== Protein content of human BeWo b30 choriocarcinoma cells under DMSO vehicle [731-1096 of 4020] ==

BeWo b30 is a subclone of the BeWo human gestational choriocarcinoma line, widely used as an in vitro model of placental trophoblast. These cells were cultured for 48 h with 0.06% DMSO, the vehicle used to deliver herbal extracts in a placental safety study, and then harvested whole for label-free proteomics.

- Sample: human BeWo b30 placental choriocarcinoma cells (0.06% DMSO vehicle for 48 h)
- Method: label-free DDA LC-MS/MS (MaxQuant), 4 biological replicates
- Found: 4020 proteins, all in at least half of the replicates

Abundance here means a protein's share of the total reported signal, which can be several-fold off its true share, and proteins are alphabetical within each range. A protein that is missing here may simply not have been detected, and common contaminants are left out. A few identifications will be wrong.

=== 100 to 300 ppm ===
{"gene": "ACTA1", "description": "Actin, alpha skeletal muscle"}
{"gene": "ADAR", "description": "Double-stranded RNA-specific adenosine deaminase"}
{"gene": "AIF1L", "description": "Allograft inflammatory factor 1-like"}
{"gene": "AK1", "description": "Adenylate kinase isoenzyme 1"}
{"gene": "AK2", "description": "Adenylate kinase 2, mitochondrial"}
{"gene": "AK6", "description": "Adenylate kinase isoenzyme 6"}
{"gene": "AKAP12", "description": "A-kinase anchor protein 12"}
{"gene": "ALDOC", "description": "Fructose-bisphosphate aldolase C"}
{"gene": "ANLN", "description": "Anillin"}
{"gene": "ANXA11", "description": "Annexin A11"}
{"gene": "AP1B1", "description": "AP-1 complex subunit beta-1"}
{"gene": "AP2A1", "description": "AP-2 complex subunit alpha-1"}
{"gene": "APEH", "description": "Acylamino-acid-releasing enzyme"}
{"gene": "API5", "description": "Apoptosis inhibitor 5"}
{"gene": "ARCN1", "description": "Coatomer subunit delta"}
{"gene": "ARID3A", "description": "AT-rich interactive domain-containing protein 3A"}
{"gene": "ARPC3", "description": "Actin-related protein 2/3 complex subunit 3"}
{"gene": "ARPC5", "description": "Actin-related protein 2/3 complex subunit 5"}
{"gene": "ATOX1", "description": "Copper transport protein ATOX1"}
{"gene": "ATP2A2", "description": "Sarcoplasmic/endoplasmic reticulum calcium ATPase 2"}
{"gene": "ATXN10", "description": "Ataxin-10"}
{"gene": "B2M", "description": ""}
{"gene": "BAG2", "description": "BAG family molecular chaperone regulator 2"}
{"gene": "BAG6", "description": "Large proline-rich protein BAG6"}
{"gene": "BAX", "description": "Apoptosis regulator BAX"}
{"gene": "BCAP31", "description": "B-cell receptor-associated protein 31"}
{"gene": "BCAS2", "description": "Pre-mRNA-splicing factor SPF27"}
{"gene": "BLVRB", "description": "Flavin reductase (NADPH)"}
{"gene": "BUB3", "description": "Mitotic checkpoint protein BUB3"}
{"gene": "BZW2", "description": "eIF5-mimic protein 1"}
{"gene": "C11orf54", "description": "Ester hydrolase C11orf54"}
{"gene": "C9orf78", "description": "Splicing factor C9orf78"}
{"gene": "CA2", "description": ""}
{"gene": "CAPG", "description": "Macrophage-capping protein"}
{"gene": "CAT", "description": ""}
{"gene": "CBX1", "description": "Chromobox protein homolog 1"}
{"gene": "CBX5", "description": "Chromobox protein homolog 5"}
{"gene": "CCDC6", "description": "Coiled-coil domain-containing protein 6"}
{"gene": "CCNB1", "description": "G2/mitotic-specific cyclin-B1"}
{"gene": "CD276", "description": "CD276 antigen"}
{"gene": "CD2BP2", "description": "CD2 antigen cytoplasmic tail-binding protein 2"}
{"gene": "CD99", "description": "CD99 antigen"}
{"gene": "CETN2", "description": "Centrin-2"}
{"gene": "CHERP", "description": "Calcium homeostasis endoplasmic reticulum protein"}
{"gene": "CHMP4A", "description": "Charged multivesicular body protein 4a"}
{"gene": "CHMP5", "description": "Charged multivesicular body protein 5"}
{"gene": "CKMT1A", "description": "Creatine kinase U-type, mitochondrial"}
{"gene": "CLTA", "description": "Clathrin light chain A"}
{"gene": "COPA", "description": "Coatomer subunit alpha"}
{"gene": "COPB1", "description": "Coatomer subunit beta"}
{"gene": "CORO1C", "description": "Coronin-1C"}
{"gene": "COTL1", "description": "Coactosin-like protein"}
{"gene": "CPSF6", "description": "Cleavage and polyadenylation specificity factor subunit 6"}
{"gene": "CSDE1", "description": "Cold shock domain-containing protein E1"}
{"gene": "CSNK2A1", "description": "Casein kinase II subunit alpha"}
{"gene": "CSRP2", "description": "Cysteine and glycine-rich protein 2"}
{"gene": "CSTB", "description": "Cystatin-B"}
{"gene": "CTPS1", "description": "CTP synthase 1"}
{"gene": "CTSC", "description": "Dipeptidyl peptidase 1"}
{"gene": "CUL1", "description": "Cullin-1"}
{"gene": "CWC15", "description": "Spliceosome-associated protein CWC15 homolog"}
{"gene": "CWC25", "description": "Pre-mRNA-splicing factor CWC25 homolog"}
{"gene": "CWC27", "description": "Spliceosome-associated protein CWC27 homolog"}
{"gene": "CZIB", "description": "CXXC motif containing zinc binding protein"}
{"gene": "DAZAP1", "description": "DAZ-associated protein 1"}
{"gene": "DDB1", "description": "DNA damage-binding protein 1"}
{"gene": "DDRGK1", "description": "DDRGK domain-containing protein 1"}
{"gene": "DDX3X", "description": "ATP-dependent RNA helicase DDX3X"}
{"gene": "DDX42", "description": "ATP-dependent RNA helicase DDX42"}
{"gene": "DIAPH1", "description": "Protein diaphanous homolog 1"}
{"gene": "DNAJB1", "description": "DnaJ homolog subfamily B member 1"}
{"gene": "DNAJC2", "description": "DnaJ homolog subfamily C member 2"}
{"gene": "DNAJC7", "description": "DnaJ homolog subfamily C member 7"}
{"gene": "DPYSL2", "description": "Dihydropyrimidinase-related protein 2"}
{"gene": "DTYMK", "description": "Thymidylate kinase"}
{"gene": "DYNC1I2", "description": "Cytoplasmic dynein 1 intermediate chain 2"}
{"gene": "DYNLRB1", "description": "Dynein light chain roadblock-type 1"}
{"gene": "ECHS1", "description": "Enoyl-CoA hydratase, mitochondrial"}
{"gene": "EFHD2", "description": "EF-hand domain-containing protein D2"}
{"gene": "EIF1AX", "description": "Eukaryotic translation initiation factor 1A, X-chromosomal"}
{"gene": "EIF2S1", "description": "Eukaryotic translation initiation factor 2 subunit 1"}
{"gene": "EIF3A", "description": "Eukaryotic translation initiation factor 3 subunit A"}
{"gene": "EIF3C", "description": "Eukaryotic translation initiation factor 3 subunit C"}
{"gene": "EIF3F", "description": "Eukaryotic translation initiation factor 3 subunit F"}
{"gene": "EIF3G", "description": "Eukaryotic translation initiation factor 3 subunit G"}
{"gene": "EIF3I", "description": "Eukaryotic translation initiation factor 3 subunit I"}
{"gene": "EIF3L", "description": "Eukaryotic translation initiation factor 3 subunit L"}
{"gene": "EIF4E", "description": "Eukaryotic translation initiation factor 4E"}
{"gene": "EIF4G2", "description": "Eukaryotic translation initiation factor 4 gamma 2"}
{"gene": "ELOB", "description": "Elongin-B"}
{"gene": "ENOPH1", "description": "Enolase-phosphatase E1"}
{"gene": "ENY2", "description": "Transcription and mRNA export factor ENY2"}
{"gene": "EPCAM", "description": "Epithelial cell adhesion molecule"}
{"gene": "ESYT1", "description": "Extended synaptotagmin-1"}
{"gene": "ETFB", "description": "Electron transfer flavoprotein subunit beta"}
{"gene": "FAM136A", "description": "Protein FAM136A"}
{"gene": "FAM3C", "description": "Protein FAM3C"}
{"gene": "FAM50A", "description": "Protein FAM50A"}
{"gene": "FAM98B", "description": "Protein FAM98B"}
{"gene": "FARSA", "description": "Phenylalanine--tRNA ligase alpha subunit"}
{"gene": "FARSB", "description": "Phenylalanine--tRNA ligase beta subunit"}
{"gene": "FDPS", "description": "Farnesyl pyrophosphate synthase"}
{"gene": "FKBP2", "description": "Peptidyl-prolyl cis-trans isomerase FKBP2"}
{"gene": "GART", "description": "Trifunctional purine biosynthetic protein adenosine-3"}
{"gene": "GATAD2A", "description": "Transcriptional repressor p66-alpha"}
{"gene": "GATD3", "description": "Glutamine amidotransferase-like class 1 domain-containing protein 3, mitochondrial"}
{"gene": "GBP1", "description": "Guanylate-binding protein 1"}
{"gene": "GET3", "description": "ATPase GET3"}
{"gene": "GFPT1", "description": "Glutamine--fructose-6-phosphate aminotransferase [isomerizing] 1"}
{"gene": "GGCT", "description": "Gamma-glutamylcyclotransferase"}
{"gene": "GINS3", "description": "DNA replication complex GINS protein PSF3"}
{"gene": "GLS", "description": "Glutaminase kidney isoform, mitochondrial"}
{"gene": "GMPS", "description": "GMP synthase [glutamine-hydrolyzing]"}
{"gene": "GNG12", "description": "Guanine nucleotide-binding protein G(I)/G(S)/G(O) subunit gamma-12"}
{"gene": "GOLGA3", "description": "Golgin subfamily A member 3"}
{"gene": "GON7", "description": "EKC/KEOPS complex subunit GON7"}
{"gene": "GOT2", "description": "Aspartate aminotransferase, mitochondrial"}
{"gene": "GRHPR", "description": "Glyoxylate reductase/hydroxypyruvate reductase"}
{"gene": "GRPEL1", "description": "GrpE protein homolog 1, mitochondrial"}
{"gene": "GTF2F2", "description": "General transcription factor IIF subunit 2"}
{"gene": "GTSF1", "description": "Gametocyte-specific factor 1"}
{"gene": "H1-2", "description": "Histone H1.2"}
{"gene": "HADHA", "description": "Trifunctional enzyme subunit alpha, mitochondrial"}
{"gene": "HARS", "description": ""}
{"gene": "HCFC1", "description": "Host cell factor 1"}
{"gene": "HDAC2", "description": "Histone deacetylase 2"}
{"gene": "HDLBP", "description": "Vigilin"}
{"gene": "HEXIM1", "description": "Protein HEXIM1"}
{"gene": "HLA-C", "description": "HLA class I histocompatibility antigen, C alpha chain"}
{"gene": "HMGN1", "description": "Non-histone chromosomal protein HMG-14"}
{"gene": "HMMR", "description": "Hyaluronan mediated motility receptor"}
{"gene": "HMOX2", "description": "Heme oxygenase 2"}
{"gene": "HPCAL1", "description": "Hippocalcin-like protein 1"}
{"gene": "HPDL", "description": "4-hydroxyphenylpyruvate dioxygenase-like protein"}
{"gene": "HSD17B10", "description": "3-hydroxyacyl-CoA dehydrogenase type-2"}
{"gene": "HUWE1", "description": "E3 ubiquitin-protein ligase HUWE1"}
{"gene": "IARS2", "description": "Isoleucine--tRNA ligase, mitochondrial"}
{"gene": "IDI1", "description": "Isopentenyl-diphosphate Delta-isomerase 1"}
{"gene": "ILF2", "description": "Interleukin enhancer-binding factor 2"}
{"gene": "IRF2BPL", "description": "Probable E3 ubiquitin-protein ligase IRF2BPL"}
{"gene": "IRGQ", "description": "Immunity-related GTPase family Q protein"}
{"gene": "ISOC1", "description": "Isochorismatase domain-containing protein 1"}
{"gene": "ITGAV", "description": "Integrin alpha-V"}
{"gene": "KANK4", "description": "KN motif and ankyrin repeat domain-containing protein 4"}
{"gene": "KGD4", "description": "Alpha-ketoglutarate dehydrogenase component 4"}
{"gene": "KNOP1", "description": "Lysine-rich nucleolar protein 1"}
{"gene": "LAD1", "description": "Ladinin-1"}
{"gene": "LARP1", "description": "La-related protein 1"}
{"gene": "LMAN1", "description": "Protein ERGIC-53"}
{"gene": "LONP1", "description": "Lon protease homolog, mitochondrial"}
{"gene": "LPP", "description": "Lipoma-preferred partner"}
{"gene": "LSM3", "description": "U6 snRNA-associated Sm-like protein LSm3"}
{"gene": "LSM4", "description": "U6 snRNA-associated Sm-like protein LSm4"}
{"gene": "LTA4H", "description": "Leukotriene A-4 hydrolase"}
{"gene": "LUC7L3", "description": "Luc7-like protein 3"}
{"gene": "LUZP1", "description": "Leucine zipper protein 1"}
{"gene": "MACROH2A1", "description": "Core histone macro-H2A.1"}
{"gene": "MAGOHB", "description": "Protein mago nashi homolog 2"}
{"gene": "MAP7", "description": "Ensconsin"}
{"gene": "MARS1", "description": "Methionine--tRNA ligase, cytoplasmic"}
{"gene": "MAT2A", "description": "S-adenosylmethionine synthase isoform type-2"}
{"gene": "MAT2B", "description": "Methionine adenosyltransferase 2 subunit beta"}
{"gene": "MCM2", "description": "DNA replication licensing factor MCM2"}
{"gene": "MCM5", "description": "DNA replication licensing factor MCM5"}
{"gene": "MCM6", "description": "DNA replication licensing factor MCM6"}
{"gene": "MCM7", "description": "DNA replication licensing factor MCM7"}
{"gene": "MCRIP1", "description": "Mapk-regulated corepressor-interacting protein 1"}
{"gene": "MESD", "description": "LRP chaperone MESD"}
{"gene": "MFAP1", "description": "Microfibrillar-associated protein 1"}
{"gene": "MIF", "description": "Macrophage migration inhibitory factor"}
{"gene": "MPHOSPH10", "description": "U3 small nucleolar ribonucleoprotein protein MPP10"}
{"gene": "MPST", "description": "3-mercaptopyruvate sulfurtransferase"}
{"gene": "MRRF", "description": "Ribosome-recycling factor, mitochondrial"}
{"gene": "MSI2", "description": "RNA-binding protein Musashi homolog 2"}
{"gene": "MYOF", "description": "Myoferlin"}
{"gene": "NACA", "description": "Nascent polypeptide-associated complex subunit alpha"}
{"gene": "NAGK", "description": "N-acetyl-D-glucosamine kinase"}
{"gene": "NANS", "description": "N-acetylneuraminate-9-phosphate synthase"}
{"gene": "NAPG", "description": "Gamma-soluble NSF attachment protein"}
{"gene": "NARS1", "description": "Asparagine--tRNA ligase, cytoplasmic"}
{"gene": "NAXE", "description": "NAD(P)H-hydrate epimerase"}
{"gene": "NCAPH", "description": "Condensin complex subunit 2"}
{"gene": "NDUFA5", "description": "NADH dehydrogenase [ubiquinone] 1 alpha subcomplex subunit 5"}
{"gene": "NDUFA8", "description": "NADH dehydrogenase [ubiquinone] 1 alpha subcomplex subunit 8"}
{"gene": "NDUFAB1", "description": "Acyl carrier protein, mitochondrial"}
{"gene": "NDUFAF2", "description": "NADH dehydrogenase [ubiquinone] 1 alpha subcomplex assembly factor 2"}
{"gene": "NDUFAF4", "description": "NADH dehydrogenase [ubiquinone] 1 alpha subcomplex assembly factor 4"}
{"gene": "NDUFS1", "description": "NADH-ubiquinone oxidoreductase 75 kDa subunit, mitochondrial"}
{"gene": "NDUFV2", "description": "NADH dehydrogenase [ubiquinone] flavoprotein 2, mitochondrial"}
{"gene": "NECTIN2", "description": "Nectin-2"}
{"gene": "NFU1", "description": "NFU1 iron-sulfur cluster scaffold homolog, mitochondrial"}
{"gene": "NIBAN2", "description": "Protein Niban 2"}
{"gene": "NLN", "description": "Neurolysin, mitochondrial"}
{"gene": "NOP16", "description": "Nucleolar protein 16"}
{"gene": "NOP2", "description": "28S rRNA (cytosine(4447)-C(5))-methyltransferase"}
{"gene": "NOP56", "description": "Nucleolar protein 56"}
{"gene": "NOP58", "description": "Nucleolar protein 58"}
{"gene": "NUCKS1", "description": "Nuclear ubiquitous casein and cyclin-dependent kinase substrate 1"}
{"gene": "NUP214", "description": "Nuclear pore complex protein Nup214"}
{"gene": "NUP98", "description": "Nuclear pore complex protein Nup98-Nup96"}
{"gene": "OAT", "description": "Ornithine aminotransferase, mitochondrial"}
{"gene": "PABPC4", "description": "Polyadenylate-binding protein 4"}
{"gene": "PACSIN2", "description": "Protein kinase C and casein kinase substrate in neurons protein 2"}
{"gene": "PAF1", "description": "RNA polymerase II-associated factor 1 homolog"}
{"gene": "PAWR", "description": "PRKC apoptosis WT1 regulator protein"}
{"gene": "PBXIP1", "description": "Pre-B-cell leukemia transcription factor-interacting protein 1"}
{"gene": "PCNP", "description": "PEST proteolytic signal-containing nuclear protein"}
{"gene": "PDHB", "description": "Pyruvate dehydrogenase E1 component subunit beta, mitochondrial"}
{"gene": "PEA15", "description": "Astrocytic phosphoprotein PEA-15"}
{"gene": "PEPD", "description": "Xaa-Pro dipeptidase"}
{"gene": "PEX19", "description": "Peroxisomal biogenesis factor 19"}
{"gene": "PFDN1", "description": "Prefoldin subunit 1"}
{"gene": "PFDN5", "description": "Prefoldin subunit 5"}
{"gene": "PGD", "description": "6-phosphogluconate dehydrogenase, decarboxylating"}
{"gene": "PGP", "description": "Glycerol-3-phosphate phosphatase"}
{"gene": "PGRMC2", "description": "Membrane-associated progesterone receptor component 2"}
{"gene": "PHB2", "description": "Prohibitin-2"}
{"gene": "PHF5A", "description": "PHD finger-like domain-containing protein 5A"}
{"gene": "PITPNB", "description": "Phosphatidylinositol transfer protein beta isoform"}
{"gene": "PLS1", "description": "Plastin-1"}
{"gene": "POLR2I", "description": "DNA-directed RNA polymerase II subunit RPB9"}
{"gene": "PPP1R14B", "description": "Protein phosphatase 1 regulatory subunit 14B"}
{"gene": "PPP3R1", "description": "Calcineurin subunit B type 1"}
{"gene": "PPT1", "description": "Palmitoyl-protein thioesterase 1"}
{"gene": "PRKDC", "description": "DNA-dependent protein kinase catalytic subunit"}
{"gene": "PRPF19", "description": "Pre-mRNA-processing factor 19"}
{"gene": "PRRC2A", "description": "Protein PRRC2A"}
{"gene": "PSMA2", "description": "Proteasome subunit alpha type-2"}
{"gene": "PSMA3", "description": "Proteasome subunit alpha type-3"}
{"gene": "PSMB4", "description": "Proteasome subunit beta type-4"}
{"gene": "PSMB5", "description": "Proteasome subunit beta type-5"}
{"gene": "PSMB7", "description": "Proteasome subunit beta type-7"}
{"gene": "PSMC5", "description": "26S proteasome regulatory subunit 8"}
{"gene": "PSMD1", "description": "26S proteasome non-ATPase regulatory subunit 1"}
{"gene": "PSMD4", "description": "26S proteasome non-ATPase regulatory subunit 4"}
{"gene": "PSMD9", "description": "26S proteasome non-ATPase regulatory subunit 9"}
{"gene": "PTRHD1", "description": "Putative peptidyl-tRNA hydrolase PTRHD1"}
{"gene": "PWP1", "description": "Periodic tryptophan protein 1 homolog"}
{"gene": "QKI", "description": "KH domain-containing RNA-binding protein QKI"}
{"gene": "RAB11FIP1", "description": "Rab11 family-interacting protein 1"}
{"gene": "RAB14", "description": "Ras-related protein Rab-14"}
{"gene": "RAB5C", "description": "Ras-related protein Rab-5C"}
{"gene": "RALY", "description": "RNA-binding protein Raly"}
{"gene": "RANBP2", "description": "E3 SUMO-protein ligase RanBP2"}
{"gene": "RANGAP1", "description": "Ran GTPase-activating protein 1"}
{"gene": "RARS1", "description": "Arginine--tRNA ligase, cytoplasmic"}
{"gene": "RBM10", "description": "RNA-binding protein 10"}
{"gene": "RBM17", "description": "Splicing factor 45"}
{"gene": "RBM25", "description": "RNA-binding protein 25"}
{"gene": "RBM27", "description": "RNA-binding protein 27"}
{"gene": "RCC1", "description": "Regulator of chromosome condensation"}
{"gene": "RDX", "description": "Radixin"}
{"gene": "RIF1", "description": "Telomere-associated protein RIF1"}
{"gene": "RPAP3", "description": "RNA polymerase II-associated protein 3"}
{"gene": "RPE", "description": "Ribulose-phosphate 3-epimerase"}
{"gene": "RPL10", "description": "Large ribosomal subunit protein uL16"}
{"gene": "RPL13", "description": "Large ribosomal subunit protein eL13"}
{"gene": "RPL13A", "description": "Large ribosomal subunit protein uL13"}
{"gene": "RPL14", "description": "Large ribosomal subunit protein eL14"}
{"gene": "RPL23", "description": "Large ribosomal subunit protein uL14"}
{"gene": "RPL24", "description": "Large ribosomal subunit protein eL24"}
{"gene": "RPL26", "description": "Large ribosomal subunit protein uL24"}
{"gene": "RPL27", "description": "Large ribosomal subunit protein eL27"}
{"gene": "RPL27A", "description": "Large ribosomal subunit protein uL15"}
{"gene": "RPL29", "description": "Large ribosomal subunit protein eL29"}
{"gene": "RPL8", "description": "Large ribosomal subunit protein uL2"}
{"gene": "RPL9", "description": "Large ribosomal subunit protein uL6"}
{"gene": "RPRD1B", "description": "Regulation of nuclear pre-mRNA domain-containing protein 1B"}
{"gene": "RPS10", "description": "Small ribosomal subunit protein eS10"}
{"gene": "RPS11", "description": "Small ribosomal subunit protein uS17"}
{"gene": "RPS15", "description": "Small ribosomal subunit protein uS19"}
{"gene": "RPS15A", "description": "Small ribosomal subunit protein uS8"}
{"gene": "RPS16", "description": "Small ribosomal subunit protein uS9"}
{"gene": "RPS26", "description": "Small ribosomal subunit protein eS26"}
{"gene": "RPS27L", "description": "Ribosomal protein eS27-like"}
{"gene": "RPS7", "description": "Small ribosomal subunit protein eS7"}
{"gene": "RUVBL2", "description": "RuvB-like 2"}
{"gene": "S100P", "description": "Protein S100-P"}
{"gene": "SAFB2", "description": "Scaffold attachment factor B2"}
{"gene": "SCAF11", "description": "Protein SCAF11"}
{"gene": "SDF2L1", "description": "Stromal cell-derived factor 2-like protein 1"}
{"gene": "SDHA", "description": "Succinate dehydrogenase [ubiquinone] flavoprotein subunit, mitochondrial"}
{"gene": "SEC61B", "description": "Protein transport protein Sec61 subunit beta"}
{"gene": "SEPTIN11", "description": "Septin-11"}
{"gene": "SEPTIN7", "description": "Septin-7"}
{"gene": "SF3B5", "description": "Splicing factor 3B subunit 5"}
{"gene": "SF3B6", "description": "Splicing factor 3B subunit 6"}
{"gene": "SH3GLB2", "description": "Endophilin-B2"}
{"gene": "SKIC8", "description": "Superkiller complex protein 8"}
{"gene": "SLC1A5", "description": "Neutral amino acid transporter B(0)"}
{"gene": "SLC25A24", "description": "Mitochondrial adenyl nucleotide antiporter SLC25A24"}
{"gene": "SLIRP", "description": "SRA stem-loop-interacting RNA-binding protein, mitochondrial"}
{"gene": "SMAP", "description": "Small acidic protein"}
{"gene": "SMC1A", "description": "Structural maintenance of chromosomes protein 1A"}
{"gene": "SMC3", "description": "Structural maintenance of chromosomes protein 3"}
{"gene": "SNRPD2", "description": "Small nuclear ribonucleoprotein Sm D2"}
{"gene": "SNRPG", "description": "Small nuclear ribonucleoprotein G"}
{"gene": "SNX12", "description": "Sorting nexin-12"}
{"gene": "SNX6", "description": "Sorting nexin-6"}
{"gene": "SOD2", "description": "Superoxide dismutase [Mn], mitochondrial"}
{"gene": "SPAG7", "description": "Sperm-associated antigen 7"}
{"gene": "SPAG9", "description": "C-Jun-amino-terminal kinase-interacting protein 4"}
{"gene": "SQSTM1", "description": "Sequestosome-1"}
{"gene": "SRP54", "description": "Signal recognition particle subunit SRP54"}
{"gene": "SRSF10", "description": "Serine/arginine-rich splicing factor 10"}
{"gene": "SSRP1", "description": "FACT complex subunit SSRP1"}
{"gene": "STAM", "description": "Signal transducing adapter molecule 1"}
{"gene": "STX6", "description": "Syntaxin-6"}
{"gene": "STX7", "description": "Syntaxin-7"}
{"gene": "STX8", "description": "Syntaxin-8"}
{"gene": "SUCLG2", "description": "Succinate--CoA ligase [GDP-forming] subunit beta, mitochondrial"}
{"gene": "SUMF2", "description": "Inactive C-alpha-formylglycine-generating enzyme 2"}
{"gene": "SUMO1", "description": ""}
{"gene": "SUPT16H", "description": "FACT complex subunit SPT16"}
{"gene": "SWAP70", "description": "Switch-associated protein 70"}
{"gene": "TACSTD2", "description": "Tumor-associated calcium signal transducer 2"}
{"gene": "TARDBP", "description": "TAR DNA-binding protein 43"}
{"gene": "TCEA1", "description": "Transcription elongation factor A protein 1"}
{"gene": "TES", "description": "Testin"}
{"gene": "TFG", "description": "Protein TFG"}
{"gene": "THOC3", "description": "THO complex subunit 3"}
{"gene": "TJP1", "description": "Tight junction protein 1"}
{"gene": "TMA16", "description": "Translation machinery-associated protein 16"}
{"gene": "TMA7", "description": "Translation machinery-associated protein 7"}
{"gene": "TMED2", "description": "Transmembrane emp24 domain-containing protein 2"}
{"gene": "TMX1", "description": "Thioredoxin-related transmembrane protein 1"}
{"gene": "TNKS1BP1", "description": "182 kDa tankyrase-1-binding protein"}
{"gene": "TNPO1", "description": "Transportin-1"}
{"gene": "TOMM5", "description": "Mitochondrial import receptor subunit TOM5 homolog"}
{"gene": "TOMM70", "description": "Mitochondrial import receptor subunit TOM70"}
{"gene": "TOP1", "description": "DNA topoisomerase 1"}
{"gene": "TRA2B", "description": "Transformer-2 protein homolog beta"}
{"gene": "TTC1", "description": "Tetratricopeptide repeat protein 1"}
{"gene": "TUBA1A", "description": "Tubulin alpha-1A chain"}
{"gene": "TXLNA", "description": "Alpha-taxilin"}
{"gene": "TXN2", "description": "Thioredoxin, mitochondrial"}
{"gene": "TXNL1", "description": "Thioredoxin-like protein 1"}
{"gene": "TXNRD1", "description": "Thioredoxin reductase 1, cytoplasmic"}
{"gene": "U2AF1", "description": "Splicing factor U2AF 35 kDa subunit"}
{"gene": "U2SURP", "description": "U2 snRNP-associated SURP motif-containing protein"}
{"gene": "UBAP2", "description": "Ubiquitin-associated protein 2"}
{"gene": "UBE2C", "description": ""}
{"gene": "UBE2H", "description": "Ubiquitin-conjugating enzyme E2 H"}
{"gene": "UBE2M", "description": "NEDD8-conjugating enzyme Ubc12"}
{"gene": "UBE2T", "description": "Ubiquitin-conjugating enzyme E2 T"}
{"gene": "UBTF", "description": "Nucleolar transcription factor 1"}
{"gene": "UBXN1", "description": "UBX domain-containing protein 1"}
{"gene": "UPF1", "description": "Regulator of nonsense transcripts 1"}
{"gene": "UQCRB", "description": "Cytochrome b-c1 complex subunit 7"}
{"gene": "UTP14A", "description": "U3 small nucleolar RNA-associated protein 14 homolog A"}
{"gene": "VAMP3", "description": "Vesicle-associated membrane protein 3"}
{"gene": "VBP1", "description": "Prefoldin subunit 3"}
{"gene": "VPS35", "description": "Vacuolar protein sorting-associated protein 35"}
{"gene": "VPS4B", "description": "Vacuolar protein sorting-associated protein 4B"}
{"gene": "WBP11", "description": "WW domain-binding protein 11"}
{"gene": "WDR12", "description": "Ribosome biogenesis protein WDR12"}
{"gene": "WDR77", "description": "Methylosome protein WDR77"}
{"gene": "XPO1", "description": "Exportin-1"}
{"gene": "XRN2", "description": "5'-3' exoribonuclease 2"}
{"gene": "YBX3", "description": "Y-box-binding protein 3"}
{"gene": "YTHDF2", "description": "YTH domain-containing family protein 2"}
{"gene": "ZC3H11A", "description": "Zinc finger CCCH domain-containing protein 11A"}
{"gene": "ZC3H14", "description": "Zinc finger CCCH domain-containing protein 14"}
{"gene": "ZC3H18", "description": "Zinc finger CCCH domain-containing protein 18"}
{"gene": "ZCCHC8", "description": "Zinc finger CCHC domain-containing protein 8"}
{"gene": "ZYX", "description": "Zyxin"}